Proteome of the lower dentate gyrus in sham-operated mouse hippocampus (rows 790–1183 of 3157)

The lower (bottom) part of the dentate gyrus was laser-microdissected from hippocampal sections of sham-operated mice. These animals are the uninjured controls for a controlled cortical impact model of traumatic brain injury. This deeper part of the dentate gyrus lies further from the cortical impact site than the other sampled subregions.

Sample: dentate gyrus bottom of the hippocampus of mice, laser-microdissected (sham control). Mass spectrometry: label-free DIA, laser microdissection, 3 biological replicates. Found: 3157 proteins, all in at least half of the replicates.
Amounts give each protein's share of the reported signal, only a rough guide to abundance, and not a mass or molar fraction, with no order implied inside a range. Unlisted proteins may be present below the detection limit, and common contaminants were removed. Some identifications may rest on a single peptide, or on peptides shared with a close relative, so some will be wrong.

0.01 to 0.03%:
Abhd16a (Phosphatidylserine lipase ABHD16A); Acadl (Long-chain specific acyl-CoA dehydrogenase, mitochondrial); Acan (Aggrecan core protein); Acat2 (Acetyl-CoA acetyltransferase, cytosolic); Acin1 (Apoptotic chromatin condensation inducer in the nucleus); Acly (ATP-citrate synthase); Acot1 (Acyl-coenzyme A thioesterase 1); Acsbg1 (Long-chain-fatty-acid--CoA ligase ACSBG1); Acsl6 (Long-chain-fatty-acid--CoA ligase 6); Actn4 (Alpha-actinin-4); Adam10 (Disintegrin and metalloproteinase domain-containing protein 10); Adk (Adenosine kinase); Agap3 (Arf-GAP with GTPase, ANK repeat and PH domain-containing protein 3); Aifm1 (Apoptosis-inducing factor 1, mitochondrial); Ak1 (Adenylate kinase isoenzyme 1).
Ak5 (Adenylate kinase isoenzyme 5); Akr7a2 (Aflatoxin B1 aldehyde reductase member 2); Ampd2 (AMP deaminase 2); Ap1g1 (AP-1 complex subunit gamma-1); Ap1m1 (AP-1 complex subunit mu-1); Apex1 (DNA repair nuclease/redox regulator APEX1); Apmap (Adipocyte plasma membrane-associated protein); Apoe (Apolipoprotein E); Arf4 (ADP-ribosylation factor 4); Arhgap1 (Rho GTPase-activating protein 1); Arhgdia (Rho GDP-dissociation inhibitor 1); Arl8a (ADP-ribosylation factor-like protein 8A); Arl8b (ADP-ribosylation factor-like protein 8B); Arsb (Arylsulfatase B); Atic (Bifunctional purine biosynthesis protein ATIC).
Atp1b3 (Sodium/potassium-transporting ATPase subunit beta-3); Atp5mf (ATP synthase F(0) complex subunit f, mitochondrial); Atp6v1g2 (V-type proton ATPase subunit G 2); B1ARW8 (Uncharacterized protein C1orf122 homolog); Bcat1 (Branched-chain-amino-acid aminotransferase, cytosolic); Bclaf1 (Bcl-2-associated transcription factor 1); Bicd2 (Protein bicaudal D homolog 2); Bphl (Serine hydrolase BPHL); Brk1 (Protein BRICK1); Btbd17 (BTB/POZ domain-containing protein 17); Btf3l4 (Transcription factor BTF3 homolog 4); C1qb (Complement C1q subcomponent subunit B); C2cd2l (Phospholipid transfer protein C2CD2L); Cadm3 (Cell adhesion molecule 3); Cadm4 (Cell adhesion molecule 4).
Calb2 (Calretinin); Capn2 (Calpain-2 catalytic subunit); Capns1 (Calpain small subunit 1); Cbx3 (Chromobox protein homolog 3); Ccar2 (Cell cycle and apoptosis regulator protein 2); Cct2 (T-complex protein 1 subunit beta); Cct6a (T-complex protein 1 subunit zeta); Cct7 (T-complex protein 1 subunit eta); Cdc42bpg (Serine/threonine-protein kinase MRCK gamma); Cdipt (CDP-diacylglycerol--inositol 3-phosphatidyltransferase); Chordc1 (Cysteine and histidine-rich domain-containing protein 1); Cmas (N-acylneuraminate cytidylyltransferase); Copa (Coatomer subunit alpha); Copb1 (Coatomer subunit beta); Copb2 (Coatomer subunit beta').
Cops6 (COP9 signalosome complex subunit 6); Coro2b (Coronin-2B); Cox5b (Cytochrome c oxidase subunit 5B, mitochondrial); Cox7c (Cytochrome c oxidase subunit 7C, mitochondrial); Cpsf6 (Cleavage and polyadenylation specificity factor subunit 6); Crip2 (Cysteine-rich protein 2); Cstb (Cystatin-B); Ctsd (Cathepsin D); Cttnbp2 (Cortactin-binding protein 2); Cyb5r3 (NADH-cytochrome b5 reductase 3); Cyria (CYFIP-related Rac1 interactor A); Cyth1 (Cytohesin-1); Dagla (Diacylglycerol lipase-alpha); Dctn1 (Dynactin subunit 1); Dctn3 (Dynactin subunit 3).
Ddb1 (DNA damage-binding protein 1); Ddost (Dolichyl-diphosphooligosaccharide--protein glycosyltransferase 48 kDa subunit); Ddx3x (ATP-dependent RNA helicase DDX3X); Ddx6 (Probable ATP-dependent RNA helicase DDX6); Dmtn (Dematin); Dnajb6 (DnaJ homolog subfamily B member 6); Dnajc11 (DnaJ homolog subfamily C member 11); Dpp6 (A-type potassium channel modulatory protein DPP6); Eef1d (Elongation factor 1-delta); Efhd2 (EF-hand domain-containing protein D2); Ehd3 (EH domain-containing protein 3); Eif2s3x (Eukaryotic translation initiation factor 2 subunit 3, X-linked); Eif3a (Eukaryotic translation initiation factor 3 subunit A); Eif3e (Eukaryotic translation initiation factor 3 subunit E); Eif3f (Eukaryotic translation initiation factor 3 subunit F).
Eif3k (Eukaryotic translation initiation factor 3 subunit K); Eif4a2 (Eukaryotic initiation factor 4A-II); Eif5a (Eukaryotic translation initiation factor 5A-1); Eloc (Elongin-C); Emc10 (ER membrane protein complex subunit 10); Epb41l2 (Band 4.1-like protein 2); Epb41l3 (Band 4.1-like protein 3); Epha4 (Ephrin type-A receptor 4); Erp29 (Endoplasmic reticulum resident protein 29); Espn (Espin); Etfa (Electron transfer flavoprotein subunit alpha, mitochondrial); Ezr (Ezrin); Farsb (Phenylalanine--tRNA ligase beta subunit); Fbxl16 (F-box/LRR-repeat protein 16); Fgf1 (Fibroblast growth factor 1).
Fkbp2 (Peptidyl-prolyl cis-trans isomerase FKBP2); Flot1 (Flotillin-1); Fn3krp (Ketosamine-3-kinase); Ftl1 (Ferritin light chain 1); Fxr2 (RNA-binding protein FXR2); G3bp1 (Ras GTPase-activating protein-binding protein 1); Gabarapl2 (Gamma-aminobutyric acid receptor-associated protein-like 2); Gabbr1 (Gamma-aminobutyric acid type B receptor subunit 1); Gad2 (Glutamate decarboxylase 2); Gap43 (Neuromodulin); Gatd3 (Glutamine amidotransferase-like class 1 domain-containing protein 3, mitochondrial); Gdap1l1 (Ganglioside-induced differentiation-associated protein 1-like 1); Gk (Glycerol kinase); Glod4 (Glyoxalase domain-containing protein 4); Glrx (Glutaredoxin-1).
Gls (Glutaminase kidney isoform, mitochondrial); Gmps (GMP synthase [glutamine-hydrolyzing]); Gnai3 (Guanine nucleotide-binding protein G(i) subunit alpha-3); Gnaz (Guanine nucleotide-binding protein G(z) subunit alpha); Gng12 (Guanine nucleotide-binding protein G(I)/G(S)/G(O) subunit gamma-12); Gng2 (Guanine nucleotide-binding protein G(I)/G(S)/G(O) subunit gamma-2); Gng7 (Guanine nucleotide-binding protein G(I)/G(S)/G(O) subunit gamma-7); Gpc4 (Glypican-4); Gpd1l (Glycerol-3-phosphate dehydrogenase 1-like protein); Gpr158 (Metabotropic glycine receptor); Gps1 (COP9 signalosome complex subunit 1); Grb2 (Growth factor receptor-bound protein 2); Grin2b (Glutamate receptor ionotropic, NMDA 2B); Grm5 (Metabotropic glutamate receptor 5); Grpel1 (GrpE protein homolog 1, mitochondrial).
Gsn (Gelsolin); Gsto1 (Glutathione S-transferase omega-1); Hdac1 (Histone deacetylase 1); Hdgfl3 (Hepatoma-derived growth factor-related protein 3); Hdhd2 (Haloacid dehalogenase-like hydrolase domain-containing protein 2); Hexb (Beta-hexosaminidase subunit beta); Hnrnpab (Heterogeneous nuclear ribonucleoprotein A/B); Hnrnph2 (Heterogeneous nuclear ribonucleoprotein H2); Hnrnpll (Heterogeneous nuclear ribonucleoprotein L-like); Homer3 (Homer protein homolog 3); Hprt1 (Hypoxanthine-guanine phosphoribosyltransferase); Hras (GTPase HRas); Hspa1b/Hspa1a (Heat shock 70 kDa protein 1B); Hspa2 (Heat shock-related 70 kDa protein 2); Hsph1 (Heat shock protein 105 kDa).
Ivd (Isovaleryl-CoA dehydrogenase, mitochondrial); Jph1 (Junctophilin-1); Kalrn (Kalirin); Kcna1 (Potassium voltage-gated channel subfamily A member 1); Kcnab2 (Voltage-gated potassium channel subunit beta-2); Kcnma1 (Calcium-activated potassium channel subunit alpha-1); Klc2 (Kinesin light chain 2); Klhl40 (Kelch-like protein 40); L1cam (Neural cell adhesion molecule L1); Lancl2 (LanC-like protein 2); Lap3 (Cytosol aminopeptidase); Lgalsl (Galectin-related protein); Lin7b (Protein lin-7 homolog B); Lingo1 (Leucine-rich repeat and immunoglobulin-like domain-containing nogo receptor-interacting protein 1); Lonp1 (Lon protease homolog, mitochondrial).
Lrp1 (Prolow-density lipoprotein receptor-related protein 1); Lsm3 (U6 snRNA-associated Sm-like protein LSm3); Lsm4 (U6 snRNA-associated Sm-like protein LSm4); Lyrm4 (LYR motif-containing protein 4); Madd (MAP kinase-activating death domain protein); Mag (Myelin-associated glycoprotein); Map1lc3b (Microtubule-associated protein 1 light chain 3 beta); Map6d1 (MAP6 domain-containing protein 1); Mapre1 (Microtubule-associated protein RP/EB family member 1); Mapre2 (Microtubule-associated protein RP/EB family member 2); Marcks (Myristoylated alanine-rich C-kinase substrate); Me1 (NADP-dependent malic enzyme); Me3 (NADP-dependent malic enzyme, mitochondrial); Meioc (Meiosis-specific coiled-coil domain-containing protein MEIOC); Mgll (Monoglyceride lipase).
Mgst3 (Glutathione S-transferase 3, mitochondrial); Micu3 (Calcium uptake protein 3, mitochondrial); Mink1 (Misshapen-like kinase 1); Mrps16 (Small ribosomal subunit protein bS16m); Mrps24 (Small ribosomal subunit protein uS3m); Mta2 (Metastasis-associated protein MTA2); Mtch1 (Mitochondrial carrier homolog 1); Mthfd1 (C-1-tetrahydrofolate synthase, cytoplasmic); Mtnd4 (NADH-ubiquinone oxidoreductase chain 4); Mtx1 (Metaxin-1); Myh14 (Myosin-14); Myh9 (Myosin-9); Nampt (Nicotinamide phosphoribosyltransferase); Nars1 (Asparagine--tRNA ligase, cytoplasmic); Ncam2 (Neural cell adhesion molecule 2).
Nckipsd (NCK-interacting protein with SH3 domain); Ndufa1 (NADH dehydrogenase [ubiquinone] 1 alpha subcomplex subunit 1); Ndufa12 (NADH dehydrogenase [ubiquinone] 1 alpha subcomplex subunit 12); Ndufab1 (Acyl carrier protein, mitochondrial); Ndufb8 (NADH dehydrogenase [ubiquinone] 1 beta subcomplex subunit 8, mitochondrial); Ndufb9 (NADH dehydrogenase [ubiquinone] 1 beta subcomplex subunit 9); Nebl (LIM zinc-binding domain-containing Nebulette); Nedd4 (E3 ubiquitin-protein ligase NEDD4); Nefm (Neurofilament medium polypeptide); Npm1 (Nucleophosmin); Nptn (Neuroplastin); Nrn1 (Neuritin); Nrxn1 (Neurexin-1); Ntrk3 (NT-3 growth factor receptor); Nudc (Nuclear migration protein nudC).
Numbl (Numb-like protein); Oat (Ornithine aminotransferase, mitochondrial); Oga (Protein O-GlcNAcase); Oxct1 (Succinyl-CoA:3-ketoacid coenzyme A transferase 1, mitochondrial); Pa2g4 (Proliferation-associated protein 2G4); Pabpn1 (Polyadenylate-binding protein 2); Pacsin2 (Protein kinase C and casein kinase substrate in neurons protein 2); Pafah1b2 (Platelet-activating factor acetylhydrolase IB subunit alpha2); Pak1 (Serine/threonine-protein kinase PAK 1); Pcmt1 (Protein-L-isoaspartate(D-aspartate) O-methyltransferase); Pcyox1l (Prenylcysteine oxidase 1-like); Pcyt2 (Ethanolamine-phosphate cytidylyltransferase); Pdcd10 (Programmed cell death protein 10); Pdcd6ip (Programmed cell death 6-interacting protein); Pde2a (cGMP-dependent 3',5'-cyclic phosphodiesterase).
Pef1 (Peflin); Pfas (Phosphoribosylformylglycinamidine synthase); Pfkp (ATP-dependent 6-phosphofructokinase, platelet type); Pgam2 (Phosphoglycerate mutase 2); Pgbd5 (PiggyBac transposable element-derived protein 5); Pgls (6-phosphogluconolactonase); Pin1 (Peptidyl-prolyl cis-trans isomerase NIMA-interacting 1); Pip4k2b (Phosphatidylinositol 5-phosphate 4-kinase type-2 beta); Pip5k1c (Phosphatidylinositol 4-phosphate 5-kinase type-1 gamma); Pitpna (Phosphatidylinositol transfer protein alpha isoform); Pkp4 (Plakophilin-4); Pld3 (5'-3' exonuclease PLD3); Plpbp (Pyridoxal phosphate homeostasis protein); Plppr4 (Phospholipid phosphatase-related protein type 4); Pls3 (Plastin-3).
Plxna4 (Plexin-A4); Pmm1 (Phosphomannomutase 1); Por (NADPH--cytochrome P450 reductase); Ppfia3 (Liprin-alpha-3); Ppm1a (Protein phosphatase 1A); Ppm1e (Protein phosphatase 1E); Ppme1 (Protein phosphatase methylesterase 1); Ppp1ca (Serine/threonine-protein phosphatase PP1-alpha catalytic subunit); Ppp1cb (Serine/threonine-protein phosphatase PP1-beta catalytic subunit); Ppp1r7 (Protein phosphatase 1 regulatory subunit 7); Ppp1r9b (Neurabin-2); Ppp2r2a (Serine/threonine-protein phosphatase 2A 55 kDa regulatory subunit B alpha isoform); Ppp3r1 (Calcineurin subunit B type 1); Prkar2a (cAMP-dependent protein kinase type II-alpha regulatory subunit); Prkcb (Protein kinase C beta type).
Prkce (Protein kinase C epsilon type); Prkcg (Protein kinase C gamma type); Prnp (Major prion protein); Prps1 (Ribose-phosphate pyrophosphokinase 1); Psma6 (Proteasome subunit alpha type-6); Psmb3 (Proteasome subunit beta type-3); Psmb4 (Proteasome subunit beta type-4); Psmb5 (Proteasome subunit beta type-5); Psmb8 (Proteasome subunit beta type-8); Psmc2 (26S proteasome regulatory subunit 7); Psmc3 (26S proteasome regulatory subunit 6A); Psmc5 (26S proteasome regulatory subunit 8); Psmd11 (26S proteasome non-ATPase regulatory subunit 11); Psmd13 (26S proteasome non-ATPase regulatory subunit 13); Psmd5 (26S proteasome non-ATPase regulatory subunit 5).
Psmd6 (26S proteasome non-ATPase regulatory subunit 6); Psmd8 (26S proteasome non-ATPase regulatory subunit 8); Psph (Phosphoserine phosphatase); Ptbp2 (Polypyrimidine tract-binding protein 2); Ptpn11 (Tyrosine-protein phosphatase non-receptor type 11); Purb (Transcriptional regulator protein Pur-beta); Qdpr (Dihydropteridine reductase); Rab18 (Ras-related protein Rab-18); Rab35 (Ras-related protein Rab-35); Rab6a (Ras-related protein Rab-6A); Rabggta (Geranylgeranyl transferase type-2 subunit alpha); Rabl6 (Rab-like protein 6); Rad23b (UV excision repair protein RAD23 homolog B); Ranbp1 (Ran-specific GTPase-activating protein); Rasal1 (RasGAP-activating-like protein 1).
Rbbp4 (Histone-binding protein RBBP4); Rbm14 (RNA-binding protein 14); Rbm3 (RNA-binding protein 3); Rbm39 (RNA-binding protein 39); Rbx1 (E3 ubiquitin-protein ligase RBX1); Rcc2 (Protein RCC2); Rims1 (Regulating synaptic membrane exocytosis protein 1); Rnh1 (Ribonuclease inhibitor); Rpl13a (Large ribosomal subunit protein uL13); Rpl14 (Large ribosomal subunit protein eL14); Rpl17 (Large ribosomal subunit protein uL22); Rpl21 (Large ribosomal subunit protein eL21); Rpl3 (Large ribosomal subunit protein uL3); Rpl36a (Large ribosomal subunit protein eL42); Rpl37a (Large ribosomal subunit protein eL43).
Rplp2 (Large ribosomal subunit protein P2); Rps12 (Small ribosomal subunit protein eS12); Rps24 (Small ribosomal subunit protein eS24); Rps29 (Small ribosomal subunit protein uS14); Rras (Ras-related protein R-Ras); Rtn1 (Reticulon-1); Rtn3 (Reticulon-3); Rufy3 (Protein RUFY3); Ruvbl2 (RuvB-like 2); Ryr2 (Ryanodine receptor 2); S100a13 (Protein S100-A13); Sacm1l (Phosphatidylinositol-3-phosphatase SAC1); Sar1a/Sar1b (Small COPII coat GTPase SAR1A); Sarnp (SAP domain-containing ribonucleoprotein); Sars1 (Serine--tRNA ligase, cytoplasmic).
Sbf1 (Myotubularin-related protein 5); Scn1b (Sodium channel regulatory subunit beta-1); Sec22b (Vesicle-trafficking protein SEC22b); Sec61a1 (Protein transport protein Sec61 subunit alpha isoform 1); Septin6 (Septin-6); Serbp1 (SERPINE1 mRNA-binding protein 1); Sez6l2 (Seizure 6-like protein 2); Sf3a3 (Splicing factor 3A subunit 3); Sf3b3 (Splicing factor 3B subunit 3); Sfxn5 (Sideroflexin-5); Sgta (Small glutamine-rich tetratricopeptide repeat-containing protein alpha); Sh3bgrl2 (SH3 domain-binding glutamic acid-rich-like protein 2); Shisa7 (Protein shisa-7); Slc25a11 (Mitochondrial 2-oxoglutarate/malate carrier protein); Slc25a18 (Mitochondrial glutamate carrier 2).
Slc30a3 (Probable proton-coupled zinc antiporter SLC30A3); Slc32a1 (Vesicular inhibitory amino acid transporter); Slc38a3 (Sodium-coupled neutral amino acid transporter 3); Slc44a2 (Choline transporter-like protein 2); Slc4a4 (Electrogenic sodium bicarbonate cotransporter 1); Slc6a11 (Sodium- and chloride-dependent GABA transporter 3); Slc6a17 (Sodium-dependent neutral amino acid transporter SLC6A17); Snd1 (Staphylococcal nuclease domain-containing protein 1); Snrpa (U1 small nuclear ribonucleoprotein A); Snrpe (Small nuclear ribonucleoprotein E); Snx27 (Sorting nexin-27); Sort1 (Sortilin); Src (Proto-oncogene tyrosine-protein kinase Src); Srm (Spermidine synthase); Srrt (Serrate RNA effector molecule homolog).
Srsf5 (Serine/arginine-rich splicing factor 5); Srsf6 (Serine/arginine-rich splicing factor 6); Ssr4 (Translocon-associated protein subunit delta); Strip1 (Striatin-interacting protein 1); Syt2 (Synaptotagmin-2); Tars1 (Threonine--tRNA ligase 1, cytoplasmic); Tceal5 (Transcription elongation factor A protein-like 5); Tecr (Very-long-chain enoyl-CoA reductase); Them6 (Protein THEM6); Thop1 (Thimet oligopeptidase); Tmem11 (Transmembrane protein 11, mitochondrial); Tmem65 (Transmembrane protein 65); Tmod2 (Tropomodulin-2); Tollip (Toll-interacting protein); Tom1 (Target of Myb1 membrane trafficking protein).
Tomm70 (Mitochondrial import receptor subunit TOM70); Trappc5 (Trafficking protein particle complex subunit 5); Trim2 (Tripartite motif-containing protein 2); Trim28 (Transcription intermediary factor 1-beta); Tspan7 (Tetraspanin-7); Tst (Thiosulfate sulfurtransferase); Ttr (Transthyretin); Tubb4a (Tubulin beta-4A chain); Twf1 (Twinfilin-1); Txnl1 (Thioredoxin-like protein 1); Txnrd1 (Thioredoxin reductase 1, cytoplasmic); U2af2 (Splicing factor U2AF 65 kDa subunit); Ube2k (Ubiquitin-conjugating enzyme E2 K); Ube2l3 (Ubiquitin-conjugating enzyme E2 L3); Ube2m (NEDD8-conjugating enzyme Ubc12).
Uimc1 (BRCA1-A complex subunit RAP80); Usp15 (Ubiquitin carboxyl-terminal hydrolase 15); Vapb (Vesicle-associated membrane protein-associated protein B); Wasl (Actin nucleation-promoting factor WASL); Wbp2 (WW domain-binding protein 2); Wdr37 (WD repeat-containing protein 37); Wdr7 (WD repeat-containing protein 7); Yars1 (Tyrosine--tRNA ligase, cytoplasmic); Zfr (Zinc finger RNA-binding protein).

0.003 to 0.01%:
Adh5 (Alcohol dehydrogenase class-3); Bpnt1 (3'(2'),5'-bisphosphate nucleotidase 1); Cdc42 (Cell division control protein 42 homolog); Ctnnd2 (Catenin delta-2); Flot2 (Flotillin-2); Kcnd2 (A-type voltage-gated potassium channel KCND2); Ndufs7 (NADH dehydrogenase [ubiquinone] iron-sulfur protein 7, mitochondrial); Nfia (Nuclear factor 1 A-type); Vps29 (Vacuolar protein sorting-associated protein 29); Wdr13 (WD repeat-containing protein 13).